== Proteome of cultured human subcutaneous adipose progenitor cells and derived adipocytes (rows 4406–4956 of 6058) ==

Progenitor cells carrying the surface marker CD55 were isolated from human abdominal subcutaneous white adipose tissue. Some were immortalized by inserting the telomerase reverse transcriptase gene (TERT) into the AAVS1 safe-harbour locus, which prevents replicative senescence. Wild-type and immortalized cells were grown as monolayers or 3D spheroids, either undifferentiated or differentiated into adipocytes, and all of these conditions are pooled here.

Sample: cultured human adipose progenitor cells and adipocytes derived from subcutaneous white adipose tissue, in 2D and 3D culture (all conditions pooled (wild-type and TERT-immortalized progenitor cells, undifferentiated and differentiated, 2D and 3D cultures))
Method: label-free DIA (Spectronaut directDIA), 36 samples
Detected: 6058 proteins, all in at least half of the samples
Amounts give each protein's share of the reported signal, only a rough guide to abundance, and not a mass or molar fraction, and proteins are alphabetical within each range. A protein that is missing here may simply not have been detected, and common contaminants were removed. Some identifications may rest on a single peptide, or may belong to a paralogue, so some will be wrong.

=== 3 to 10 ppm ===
gene name	description
ABHD2	Monoacylglycerol lipase ABHD2
ABR	Active breakpoint cluster region-related protein
ACE	Angiotensin-converting enzyme
ADAM9	Disintegrin and metalloproteinase domain-containing protein 9
ADAMTS2	A disintegrin and metalloproteinase with thrombospondin motifs 2
ADCY6	Adenylate cyclase type 6
ADD2	Beta-adducin
ADGRG6	Adhesion G-protein coupled receptor G6
ADGRL2	Isoform of O95490, Adhesion G protein-coupled receptor L2
AFG1L	AFG1-like ATPase
AFTPH	Aftiphilin
AGPAT5	1-acyl-sn-glycerol-3-phosphate acyltransferase epsilon
AHCTF1	Protein ELYS
AHCYL2	Adenosylhomocysteinase 3
AHNAK2	Protein AHNAK2
AK6	Adenylate kinase isoenzyme 6
AKAP13	A-kinase anchor protein 13
AKAP9	A-kinase anchor protein 9
AKNA	Microtubule organization protein AKNA
AKTIP	AKT-interacting protein
ALAS1	5-aminolevulinate synthase, non-specific, mitochondrial
ALG12	Dol-P-Man:Man(7)GlcNAc(2)-PP-Dol alpha-1,6-mannosyltransferase
ALG14	UDP-N-acetylglucosamine transferase subunit ALG14
ALG8	Dolichyl pyrophosphate Glc1Man9GlcNAc2 alpha-1,3-glucosyltransferase
ALKBH7	Alpha-ketoglutarate-dependent dioxygenase alkB homolog 7, mitochondrial
AMPH	Amphiphysin
ANAPC1	Anaphase-promoting complex subunit 1
ANGEL2	Protein angel homolog 2
ANKRD17	Ankyrin repeat domain-containing protein 17
ANKRD40	Ankyrin repeat domain-containing protein 40
AP3B2	AP-3 complex subunit beta-2
APP	Amyloid-beta precursor protein
ARAP1	Arf-GAP with Rho-GAP domain, ANK repeat and PH domain-containing protein 1
ARFGAP3	ADP-ribosylation factor GTPase-activating protein 3
ARHGAP18	Rho GTPase-activating protein 18
ARHGAP5	Rho GTPase-activating protein 5
ARHGEF12	Rho guanine nucleotide exchange factor 12
ARHGEF40	Rho guanine nucleotide exchange factor 40
ARID1A	AT-rich interactive domain-containing protein 1A
ARID1B	AT-rich interactive domain-containing protein 1B
ARIH2	E3 ubiquitin-protein ligase ARIH2
ARK2N	Protein ARK2N
ARL6	ADP-ribosylation factor-like protein 6
ARMCX3	Armadillo repeat-containing X-linked protein 3
ARPIN	Arpin
ASPSCR1	Tether containing UBX domain for GLUT4
ATF2	Cyclic AMP-dependent transcription factor ATF-2
ATG101	Autophagy-related protein 101
ATG2B	Autophagy-related protein 2 homolog B
ATG5	Autophagy protein 5
ATG9A	Autophagy-related protein 9A
ATP6V0A2	V-type proton ATPase 116 kDa subunit a 2
ATRX	Transcriptional regulator ATRX
BCAR3	Breast cancer anti-estrogen resistance protein 3
BCL2	Apoptosis regulator Bcl-2
BCL2L1	Bcl-2-like protein 1
BICD2	Protein bicaudal D homolog 2
BIRC6	Dual E2 ubiquitin-conjugating enzyme/E3 ubiquitin-protein ligase BIRC6
BLTP3A	Bridge-like lipid transfer protein family member 3A
BLTP3B	Bridge-like lipid transfer protein family member 3B
BRAP	BRCA1-associated protein
BUD31	Protein BUD31 homolog
C19orf25	UPF0449 protein C19orf25
C2CD5	C2 domain-containing protein 5
C3	Complement C3
CACUL1	CDK2-associated and cullin domain-containing protein 1
CALCOCO2	Calcium-binding and coiled-coil domain-containing protein 2
CAMSAP2	Calmodulin-regulated spectrin-associated protein 2
CANT1	Soluble calcium-activated nucleotidase 1
CARNMT1	Carnosine N-methyltransferase
CBFB	Core-binding factor subunit beta
CCDC127	Coiled-coil domain-containing protein 127
CCDC137	Coiled-coil domain-containing protein 137
CCDC69	Coiled-coil domain-containing protein 69
CCDC80	Coiled-coil domain-containing protein 80
CCDC92	Coiled-coil domain-containing protein 92
CD14	Monocyte differentiation antigen CD14
CDC37L1	Hsp90 co-chaperone Cdc37-like 1
CDC42BPA	Serine/threonine-protein kinase MRCK alpha
CDC73	Parafibromin
CDK12	Cyclin-dependent kinase 12
CDO1	Cysteine dioxygenase type 1
CDR2L	Cerebellar degeneration-related protein 2-like
CELF2	CUGBP Elav-like family member 2
CEP170B	Centrosomal protein of 170 kDa protein B
CEP68	Centrosomal protein of 68 kDa
CFAP20	Cilia- and flagella-associated protein 20
CHCHD4	Mitochondrial intermembrane space import and assembly protein 40
CHD1L	Chromodomain-helicase-DNA-binding protein 1-like
CHD2	Chromodomain-helicase-DNA-binding protein 2
CHMP2B	Charged multivesicular body protein 2b
CHPF	Chondroitin sulfate synthase 2
CHRDL1	Chordin-like protein 1
CHTOP	Chromatin target of PRMT1 protein
CIAO3	Cytosolic iron-sulfur assembly component 3
CINP	Cyclin-dependent kinase 2-interacting protein
CISD3	CDGSH iron-sulfur domain-containing protein 3, mitochondrial
CLASRP	CLK4-associating serine/arginine rich protein
CLIC6	Chloride intracellular channel protein 6
CLIP2	CAP-Gly domain-containing linker protein 2
CLN5	Bis(monoacylglycero)phosphate synthase CLN5
CNOT3	CCR4-NOT transcription complex subunit 3
CNOT9	CCR4-NOT transcription complex subunit 9
COMMD6	COMM domain-containing protein 6
COQ10B	Coenzyme Q-binding protein COQ10 homolog B, mitochondrial
CORO2B	Coronin-2B
CPNE2	Copine-2
CRABP2	Cellular retinoic acid-binding protein 2
CRTC2	CREB-regulated transcription coactivator 2
CSNK1G1	Casein kinase I isoform gamma-1
CSNK1G2	Casein kinase I isoform gamma-2
CTCF	Transcriptional repressor CTCF
CTDP1	RNA polymerase II subunit A C-terminal domain phosphatase
CWC27	Spliceosome-associated protein CWC27 homolog
CWF19L1	CWF19-like protein 1
CYP2U1	Cytochrome P450 2U1
CYRIA	CYFIP-related Rac1 interactor A
DAB2	Disabled homolog 2
DCAF11	DDB1- and CUL4-associated factor 11
DCP1B	mRNA-decapping enzyme 1B
DDB2	DNA damage-binding protein 2
DDHD1	Phospholipase DDHD1
DDX31	ATP-dependent DNA helicase DDX31
DEGS1	Sphingolipid delta(4)-desaturase DES1
DEPTOR	DEP domain-containing mTOR-interacting protein
DHX16	Pre-mRNA-splicing factor ATP-dependent RNA helicase DHX16
DHX37	Probable ATP-dependent RNA helicase DHX37
DHX38	Pre-mRNA-splicing factor ATP-dependent RNA helicase PRP16
DIPK2A	Divergent protein kinase domain 2A
DNAAF10	Dynein axonemal assembly factor 10
DNAJC30	DnaJ homolog subfamily C member 30, mitochondrial
DNMBP	Dynamin-binding protein
DNTTIP2	Deoxynucleotidyltransferase terminal-interacting protein 2
DOCK1	Dedicator of cytokinesis protein 1
DOCK5	Dedicator of cytokinesis protein 5
DOK1	Docking protein 1
DPP8	Dipeptidyl peptidase 8
DUS3L	tRNA-dihydrouridine(47) synthase [NAD(P)(+)]-like
DYRK1A	Dual specificity tyrosine-phosphorylation-regulated kinase 1A
EFNB1	Ephrin-B1
EIF1	Eukaryotic translation initiation factor 1
EIF2AK4	eIF-2-alpha kinase GCN2
EIF4ENIF1	Eukaryotic translation initiation factor 4E transporter
ELOA	Elongin-A
ELOVL1	Very long chain fatty acid elongase 1
EMC9	ER membrane protein complex subunit 9
ENO3	Beta-enolase
EPB41L5	Band 4.1-like protein 5
EPHB2	Ephrin type-B receptor 2
EPN2	Epsin-2
ERCC2	General transcription and DNA repair factor IIH helicase subunit XPD
ERG28	Ergosterol biosynthetic protein 28 homolog
EXOSC10	Exosome complex component 10
EXOSC8	Exosome complex component RRP43
F3	Tissue factor
FAM118B	Protein FAM118B
FAM91A1	Protein FAM91A1
FARP2	FERM, ARHGEF and pleckstrin domain-containing protein 2
FAT1	Protocadherin Fat 1
FBN2	Fibrillin-2
FGD4	FYVE, RhoGEF and PH domain-containing protein 4
FGFR1OP2	FGFR1 oncogene partner 2
FIBP	Acidic fibroblast growth factor intracellular-binding protein
FLVCR2	Choline/ethanolamine transporter FLVCR2
FN3K	Fructosamine-3-kinase
FOCAD	Focadhesin
FOXH1	Forkhead box protein H1
FOXK2	Forkhead box protein K2
FRG1	Protein FRG1
FRMD4A	FERM domain-containing protein 4A
FRYL	Protein furry homolog-like
FUCA1	Tissue alpha-L-fucosidase
FUNDC1	FUN14 domain-containing protein 1
FZD4	Frizzled-4
G6PC3	Glucose-6-phosphatase 3
GABARAPL2	Gamma-aminobutyric acid receptor-associated protein-like 2
GAK	Cyclin-G-associated kinase
GCC2	GRIP and coiled-coil domain-containing protein 2
GET4	Golgi to ER traffic protein 4 homolog
GFER	FAD-linked sulfhydryl oxidase ALR
GGA2	ADP-ribosylation factor-binding protein GGA2
GIGYF2	GRB10-interacting GYF protein 2
GLCE	D-glucuronyl C5-epimerase
GMPR	GMP reductase 1
GNAS	Isoform of Q5JWF2, Guanine nucleotide-binding protein G(s) subunit alpha isoforms short
GOLGA1	Golgin subfamily A member 1
GOLM1	Golgi membrane protein 1
GPAA1	GPI-anchor transamidase component GPAA1
GPS2	G protein pathway suppressor 2
GSDME	Gasdermin-E
GSTM4	Glutathione S-transferase Mu 4
GSTM5	Glutathione S-transferase Mu 5
GTF2H2/GTF2H2C	General transcription factor IIH subunit 2
GTF3C1	General transcription factor 3C polypeptide 1
GTF3C3	General transcription factor 3C polypeptide 3
HAT1	Histone acetyltransferase type B catalytic subunit
HDAC3	Histone deacetylase 3
HEATR3	HEAT repeat-containing protein 3
HEMK2	Methyltransferase HEMK2
HGSNAT	Heparan-alpha-glucosaminide N-acetyltransferase
HLTF	Helicase-like transcription factor
HMCES	Abasic site processing protein HMCES
HMG20A	High mobility group protein 20A
HOMER3	Homer protein homolog 3
HRG	Histidine-rich glycoprotein
ICMT	Protein-S-isoprenylcysteine O-methyltransferase
IFT22	Intraflagellar transport protein 22 homolog
IKBKG	NF-kappa-B essential modulator
ILRUN	Protein ILRUN
INPP1	Inositol polyphosphate 1-phosphatase
INPP5A	Inositol polyphosphate-5-phosphatase A
INPPL1	Phosphatidylinositol 3,4,5-trisphosphate 5-phosphatase 2
INTS15	Integrator complex subunit 15
INTS5	Integrator complex subunit 5
IPO13	Importin-13
IREB2	Iron-responsive element-binding protein 2
IRS1	Insulin receptor substrate 1
ITGA11	Integrin alpha-11
ITPR3	Inositol 1,4,5-trisphosphate-gated calcium channel ITPR3
ITPRID2	Protein ITPRID2
IWS1	Protein IWS1 homolog
JAK1	Tyrosine-protein kinase JAK1
JAK2	Tyrosine-protein kinase JAK2
KANK1	KN motif and ankyrin repeat domain-containing protein 1
KBTBD6	Kelch repeat and BTB domain-containing protein 6
KCTD18	BTB/POZ domain-containing protein KCTD18
KDM1A	Lysine-specific histone demethylase 1A
KDM3B	Lysine-specific demethylase 3B
KIAA1191	Putative monooxygenase p33MONOX
KIDINS220	Kinase D-interacting substrate of 220 kDa
KIF3B	Kinesin-like protein KIF3B
KLC2	Kinesin light chain 2
KLKB1	Isoform of P03952, Plasma kallikrein
KRI1	Protein KRI1 homolog
KYAT1	Kynurenine--oxoglutarate transaminase 1
LAMA5	Laminin subunit alpha-5
LANCL2	LanC-like protein 2
LARP4	La-related protein 4
LIG3	DNA ligase 3
LLGL1	Lethal(2) giant larvae protein homolog 1
LMCD1	LIM and cysteine-rich domains protein 1
LMF1	Lipase maturation factor 1
LPXN	Leupaxin
LRCH4	Leucine-rich repeat and calponin homology domain-containing protein 4
LRRC1	Leucine-rich repeat-containing protein 1
LRRC20	Leucine-rich repeat-containing protein 20
LRRC41	Leucine-rich repeat-containing protein 41
LRRFIP2	Leucine-rich repeat flightless-interacting protein 2
LTBP1	Latent-transforming growth factor beta-binding protein 1
LUC7L	Putative RNA-binding protein Luc7-like 1
LUC7L3	Luc7-like protein 3
LYRM2	LYR motif-containing protein 2
LYRM9	LYR motif-containing protein 9
MAD1L1	Mitotic spindle assembly checkpoint protein MAD1
MAD2L1	Mitotic spindle assembly checkpoint protein MAD2A
MAGED2	Melanoma-associated antigen D2
MAN2A2	Alpha-mannosidase 2x
MAP3K20	Mitogen-activated protein kinase kinase kinase 20
MAP7D1	MAP7 domain-containing protein 1
MAPT	Microtubule-associated protein tau
MBD2	Methyl-CpG-binding domain protein 2
MBLAC1	Metallo-beta-lactamase domain-containing protein 1
MCL1	Induced myeloid leukemia cell differentiation protein Mcl-1
MCM3AP	Germinal-center associated nuclear protein
MED1	Mediator of RNA polymerase II transcription subunit 1
MED15	Mediator of RNA polymerase II transcription subunit 15
MED4	Mediator of RNA polymerase II transcription subunit 4
MFAP3L	Microfibrillar-associated protein 3-like
MGRN1	E3 ubiquitin-protein ligase MGRN1
MIB1	E3 ubiquitin-protein ligase MIB1
MIER1	Mesoderm induction early response protein 1
MIF4GD	MIF4G domain-containing protein
MLF2	Myeloid leukemia factor 2
MLH1	DNA mismatch repair protein Mlh1
MNDA	Myeloid cell nuclear differentiation antigen
MPDU1	Mannose-P-dolichol utilization defect 1 protein
MPRIP	Myosin phosphatase Rho-interacting protein
MSH3	DNA mismatch repair protein Msh3
MT-ND1	NADH-ubiquinone oxidoreductase chain 1
MTA1	Metastasis-associated protein MTA1
MTERF4	Transcription termination factor 4, mitochondrial
MTHFD2L	Bifunctional methylenetetrahydrofolate dehydrogenase/cyclohydrolase 2, mitochondrial
MTM1	Myotubularin
MTMR1	Phosphatidylinositol-3-phosphate phosphatase MTMR1
MTMR12	Myotubularin-related protein 12
MTMR2	Phosphatidylinositol-3,5-bisphosphate 3-phosphatase MTMR2
MTRF1L	Peptide chain release factor 1-like, mitochondrial
MYL6B	Myosin light chain 6B
N4BP1	NEDD4-binding protein 1
NAA30	N-alpha-acetyltransferase 30
NCBP2	Nuclear cap-binding protein subunit 2
NCOA5	Nuclear receptor coactivator 5
NCOR2	Isoform of Q9Y618, Nuclear receptor corepressor 2
NEFL	Neurofilament light polypeptide
NELFA	Negative elongation factor A
NEMF	Ribosome quality control complex subunit NEMF
NES	Nestin
NEXN	Nexilin
NFIB	Nuclear factor 1 B-type
NFX1	Transcriptional repressor NF-X1
NHLRC3	NHL repeat-containing protein 3
NMB	Neuromedin-B
NMRAL1	NmrA-like family domain-containing protein 1
NMRK1	Nicotinamide riboside kinase 1
NOC4L	Nucleolar complex protein 4 homolog
NOCT	Nocturnin
NOP10	H/ACA ribonucleoprotein complex subunit 3
NSL1	Kinetochore-associated protein NSL1 homolog
NSRP1	Nuclear speckle splicing regulatory protein 1
NSUN5	28S rRNA (cytosine-C(5))-methyltransferase
NT5C3B	7-methylguanosine phosphate-specific 5'-nucleotidase
NTAN1	Protein N-terminal asparagine amidohydrolase
NUB1	NEDD8 ultimate buster 1
NUDT15	Nucleotide triphosphate diphosphatase NUDT15
NUDT16L1	Tudor-interacting repair regulator protein
NUDT6	Nucleoside diphosphate-linked moiety X motif 6
OSBPL11	Oxysterol-binding protein-related protein 11
OSBPL1A	Oxysterol-binding protein-related protein 1
OSTM1	Osteopetrosis-associated transmembrane protein 1
OTUD4	OTU domain-containing protein 4
OTUD6B	Deubiquitinase OTUD6B
PABIR1	PPP2R1A-PPP2R2A-interacting phosphatase regulator 1
PAPOLA	Poly(A) polymerase alpha
PCID2	PCI domain-containing protein 2
PCM1	Pericentriolar material 1 protein
PDE4DIP	Myomegalin
PDE8A	High affinity cAMP-specific and IBMX-insensitive 3',5'-cyclic phosphodiesterase 8A
PDZD8	PDZ domain-containing protein 8
PET100	Protein PET100 homolog, mitochondrial
PEX5	Peroxisomal targeting signal 1 receptor
PGM2L1	Glucose 1,6-bisphosphate synthase
PHC3	Polyhomeotic-like protein 3
PHIP	PH-interacting protein
PHLDB2	Pleckstrin homology-like domain family B member 2
PHRF1	PHD and RING finger domain-containing protein 1
PIEZO1	Piezo-type mechanosensitive ion channel component 1
PIP5K1C	Phosphatidylinositol 4-phosphate 5-kinase type-1 gamma
PKN2	Serine/threonine-protein kinase N2
PLCD3	1-phosphatidylinositol 4,5-bisphosphate phosphodiesterase delta-3
PLIN5	Perilipin-5
POGLUT2	Protein O-glucosyltransferase 2
POLB	DNA polymerase beta
POLR1A	DNA-directed RNA polymerase I subunit RPA1
POLR1B	DNA-directed RNA polymerase I subunit RPA2
POLR1G	DNA-directed RNA polymerase I subunit RPA34
POLR2D	DNA-directed RNA polymerase II subunit RPB4
POLR2G	DNA-directed RNA polymerase II subunit RPB7
POLR3C	DNA-directed RNA polymerase III subunit RPC3
POM121C	Nuclear envelope pore membrane protein POM 121C
POMGNT2	Protein O-linked-mannose beta-1,4-N-acetylglucosaminyltransferase 2
PPIL4	Peptidyl-prolyl cis-trans isomerase-like 4
PPIP5K2	Inositol hexakisphosphate and diphosphoinositol-pentakisphosphate kinase 2
PPL	Periplakin
PPP1R14B	Protein phosphatase 1 regulatory subunit 14B
PPP1R9B	Neurabin-2
PPP2R1B	Serine/threonine-protein phosphatase 2A 65 kDa regulatory subunit A beta isoform
PPP3CC	Serine/threonine-protein phosphatase 2B catalytic subunit gamma isoform
PPP4R1	Serine/threonine-protein phosphatase 4 regulatory subunit 1
PPP4R3A	Serine/threonine-protein phosphatase 4 regulatory subunit 3A
PPWD1	Peptidylprolyl isomerase domain and WD repeat-containing protein 1
PRCC	Proline-rich protein PRCC
PRKAG2	5'-AMP-activated protein kinase subunit gamma-2
PRKD2	Serine/threonine-protein kinase D2
PRKG1	cGMP-dependent protein kinase 1
PRPF18	Pre-mRNA-splicing factor 18
PRRC2B	Protein PRRC2B
PTEN	Phosphatidylinositol 3,4,5-trisphosphate 3-phosphatase and dual-specificity protein phosphatase PTEN
PTK7	Inactive tyrosine-protein kinase 7
PTPMT1	Phosphatidylglycerophosphatase and protein-tyrosine phosphatase 1
PTPN13	Tyrosine-protein phosphatase non-receptor type 13
PTPRK	Receptor-type tyrosine-protein phosphatase kappa
PTPRM	Receptor-type tyrosine-protein phosphatase mu
PUS7	Pseudouridylate synthase 7 homolog
PXMP2	Peroxisomal membrane protein 2
PYCARD	Apoptosis-associated speck-like protein containing a CARD
RAB43	Ras-related protein Rab-43
RABEP2	Rab GTPase-binding effector protein 2
RABEPK	Rab9 effector protein with kelch motifs
RAD21	Double-strand-break repair protein rad21 homolog
RAI14	Ankycorbin
RANBP10	Ran-binding protein 10
RBBP6	E3 ubiquitin-protein ligase RBBP6
RBFA	Putative ribosome-binding factor A, mitochondrial
RBM15	RNA-binding protein 15
RCL1	RNA 3'-terminal phosphate cyclase-like protein
RETREG2	Reticulophagy regulator 2
RFC2	Replication factor C subunit 2
RFC4	Replication factor C subunit 4
RGCC	Regulator of cell cycle RGCC
RMC1	Regulator of MON1-CCZ1 complex
RMDN2	Regulator of microtubule dynamics protein 2
RMND5A	E3 ubiquitin-protein transferase RMND5A
RNF2	E3 ubiquitin-protein ligase RING2
RNF25	E3 ubiquitin-protein ligase RNF25
RNF31	E3 ubiquitin-protein ligase RNF31
RNMT	mRNA cap guanine-N(7) methyltransferase
RNPC3	RNA-binding region-containing protein 3
RPAP1	RNA polymerase II-associated protein 1
RPP25L	Ribonuclease P protein subunit p25-like protein
RPUSD2	Pseudouridylate synthase RPUSD2
RPUSD4	Pseudouridylate synthase RPUSD4, mitochondrial
RRM1	Ribonucleoside-diphosphate reductase large subunit
RSF1	Remodeling and spacing factor 1
RTF1	RNA polymerase-associated protein RTF1 homolog
RUFY2	RUN and FYVE domain-containing protein 2
SAP130	Histone deacetylase complex subunit SAP130
SBF1	Myotubularin-related protein 5
SBF2	Myotubularin-related protein 13
SCAF8	SR-related and CTD-associated factor 8
SCUBE3	Signal peptide, CUB and EGF-like domain-containing protein 3
SDHAF3	Succinate dehydrogenase assembly factor 3, mitochondrial
SDSL	Serine dehydratase-like
SEC16A	Protein transport protein Sec16A
SELENOH	Selenoprotein H
SEMA3G	Semaphorin-3G
SERPINB7	Serpin B7
SERPINB9	Serpin B9
SERPING1	Plasma protease C1 inhibitor
SETD3	Actin-histidine N-methyltransferase
SETD9	SET domain-containing protein 9
SF3B4	Splicing factor 3B subunit 4
SFSWAP	Splicing factor, suppressor of white-apricot homolog
SFT2D2	Vesicle transport protein SFT2B
SGCB	Beta-sarcoglycan
SGCD	Delta-sarcoglycan
SH2D4A	SH2 domain-containing protein 4A
SHFL	Shiftless antiviral inhibitor of ribosomal frameshifting protein
SIRT6	NAD-dependent protein deacylase sirtuin-6
SLC17A5	Sialin
SLC25A17	Peroxisomal membrane protein PMP34
SLC25A19	Mitochondrial thiamine pyrophosphate carrier
SLC25A32	Solute carrier family 25 member 32
SLC25A35	Solute carrier family 25 member 35
SLC2A6	Solute carrier family 2, facilitated glucose transporter member 6
SLC41A3	Solute carrier family 41 member 3
SLC4A1AP	Kanadaptin
SLC4A4	Electrogenic sodium bicarbonate cotransporter 1
SLC5A6	Sodium-dependent multivitamin transporter
SLX9	Ribosome biogenesis protein SLX9 homolog
SMAD2	Mothers against decapentaplegic homolog 2
SMAP1	Stromal membrane-associated protein 1
SMARCC1	SWI/SNF complex subunit SMARCC1
SMARCE1	SWI/SNF-related matrix-associated actin-dependent regulator of chromatin subfamily E member 1
SMCHD1	Structural maintenance of chromosomes flexible hinge domain-containing protein 1
SMG1	Serine/threonine-protein kinase SMG1
SMG8	Nonsense-mediated mRNA decay factor SMG8
SMNDC1	Survival of motor neuron-related-splicing factor 30
SMYD5	Protein-lysine N-trimethyltransferase SMYD5
SNAPIN	SNARE-associated protein Snapin
SNRNP27	U4/U6.U5 small nuclear ribonucleoprotein 27 kDa protein
SNX17	Sorting nexin-17
SNX33	Sorting nexin-33
SNX8	Sorting nexin-8
SOWAHC	Ankyrin repeat domain-containing protein SOWAHC
SPAG7	Sperm-associated antigen 7
SPHK2	Sphingosine kinase 2
SPIRE1	Protein spire homolog 1
SPOUT1	28S rRNA (uridine-N(3))-methyltransferase
STAG2	Cohesin subunit SA-2
STARD3NL	STARD3 N-terminal-like protein
STAU1	Double-stranded RNA-binding protein Staufen homolog 1
STK10	Serine/threonine-protein kinase 10
STK11IP	Serine/threonine-protein kinase 11-interacting protein
STK32C	Serine/threonine-protein kinase 32C
SUGP1	SURP and G-patch domain-containing protein 1
SWAP70	Switch-associated protein 70
SYMPK	Symplekin
SYNPO	Synaptopodin
SZT2	KICSTOR complex protein SZT2
TAB1	TGF-beta-activated kinase 1 and MAP3K7-binding protein 1
TACC2	Transforming acidic coiled-coil-containing protein 2
TAF6	Transcription initiation factor TFIID subunit 6
TAF7	Transcription initiation factor TFIID subunit 7
TANGO2	Transport and Golgi organization protein 2 homolog
TAOK2	Serine/threonine-protein kinase TAO2
TAPBPL	Tapasin-related protein
TAX1BP1	Tax1-binding protein 1
TBC1D16	TBC1 domain family member 16
TCEAL4	Transcription elongation factor A protein-like 4
TDP2	Tyrosyl-DNA phosphodiesterase 2
TEAD1	Transcriptional enhancer factor TEF-1
TERF2	Telomeric repeat-binding factor 2
TGFB1I1	Transforming growth factor beta-1-induced transcript 1 protein
TGFBR3	Transforming growth factor beta receptor type 3
THOC2	THO complex subunit 2
THSD4	Thrombospondin type-1 domain-containing protein 4
TIMM10B	Mitochondrial import inner membrane translocase subunit Tim10 B
TLR3	Toll-like receptor 3
TMCC1	Transmembrane and coiled-coil domains protein 1
TMEM38B	Trimeric intracellular cation channel type B
TMEM62	Transmembrane protein 62
TMEM63A	Mechanosensitive cation channel TMEM63A
TMEM65	Transmembrane protein 65
TMF1	TATA element modulatory factor
TNFAIP8L3	Tumor necrosis factor alpha-induced protein 8-like protein 3
TNFRSF10B	Tumor necrosis factor receptor superfamily member 10B
TRAM1	Translocating chain-associated membrane protein 1
TRAPPC13	Trafficking protein particle complex subunit 13
TRHDE	Thyrotropin-releasing hormone-degrading ectoenzyme
TRIM2	Isoform of Q9C040, Tripartite motif-containing protein 2
TRMT1	tRNA (guanine(26)-N(2))-dimethyltransferase
TRMT11	tRNA (guanine(10)-N(2))-methyltransferase TRMT11
TRMT1L	tRNA (guanine(27)-N(2))-dimethyltransferase
TRMT6	tRNA (adenine(58)-N(1))-methyltransferase non-catalytic subunit TRM6
TRPV2	Transient receptor potential cation channel subfamily V member 2
TRUB1	Pseudouridylate synthase TRUB1
TSC22D3	TSC22 domain family protein 3
TTYH3	Protein tweety homolog 3
TXNL4B	Thioredoxin-like protein 4B
TYSND1	Peroxisomal leader peptide-processing protease
TYW1	S-adenosyl-L-methionine-dependent tRNA 4-demethylwyosine synthase TYW1
TYW5	tRNA wybutosine-synthesizing protein 5
UCK1	Uridine-cytidine kinase 1
UNC13B	Protein unc-13 homolog B
USP19	Ubiquitin carboxyl-terminal hydrolase 19
USP30	Ubiquitin carboxyl-terminal hydrolase 30
UTP20	Small subunit processome component 20 homolog
VCPKMT	Protein N-lysine methyltransferase METTL21D
VIRMA	Protein virilizer homolog
VMA21	Vacuolar ATPase assembly integral membrane protein VMA21
VPS50	Syndetin
VSTM4	V-set and transmembrane domain-containing protein 4
WASF3	Actin-binding protein WASF3
WDR19	WD repeat-containing protein 19
WDR37	WD repeat-containing protein 37
WDR45	WD repeat domain phosphoinositide-interacting protein 4
WDR89	WD repeat-containing protein 89
WIPI1	WD repeat domain phosphoinositide-interacting protein 1
WLS	Protein wntless homolog
WTAP	Pre-mRNA-splicing regulator WTAP
WWTR1	WW domain-containing transcription regulator protein 1
XAB2	Pre-mRNA-splicing factor SYF1
XIAP	E3 ubiquitin-protein ligase XIAP
XPO5	Exportin-5
XRN1	5'-3' exoribonuclease 1
YIPF5	Protein YIPF5
YTHDF2	YTH domain-containing family protein 2
YTHDF3	YTH domain-containing family protein 3
ZBTB20	Zinc finger and BTB domain-containing protein 20
ZBTB21	Zinc finger and BTB domain-containing protein 21
ZBTB9	Zinc finger and BTB domain-containing protein 9
ZC2HC1A	Zinc finger C2HC domain-containing protein 1A
ZC3H11A	Zinc finger CCCH domain-containing protein 11A
ZC3HC1	Zinc finger C3HC-type protein 1
ZCCHC8	Zinc finger CCHC domain-containing protein 8
ZFP91	E3 ubiquitin-protein ligase ZFP91
ZFYVE16	Zinc finger FYVE domain-containing protein 16
ZNF330	Zinc finger protein 330
ZNF346	Zinc finger protein 346
ZNF512	Zinc finger protein 512
ZNF830	Zinc finger protein 830